Spindle pole body protein pcp1 (pcp1), Schizosaccharomyces pombe [Q92351]

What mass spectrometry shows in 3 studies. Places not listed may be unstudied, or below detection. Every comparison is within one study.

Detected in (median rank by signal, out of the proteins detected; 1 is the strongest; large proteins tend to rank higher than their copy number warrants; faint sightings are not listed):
cultured cells; rank 1800 of 3600 (1 study)

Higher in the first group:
phosphate-free medium for 8 h vs before starvation — Schizosaccharomyces pombe whole-cell lysates — 1.4x
phosphate-free medium for 12 h vs before starvation — Schizosaccharomyces pombe whole-cell lysates — 1.5x
phosphate-free medium for 24 h vs before starvation — Schizosaccharomyces pombe whole-cell lysates — 1.6x

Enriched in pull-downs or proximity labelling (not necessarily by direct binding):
GFP-CENP-A (Cnp1) pull-down vs untagged control — anti-GFP pull-downs of MNase-solubilized chromatin from fission yeast cells — 98x (n=4)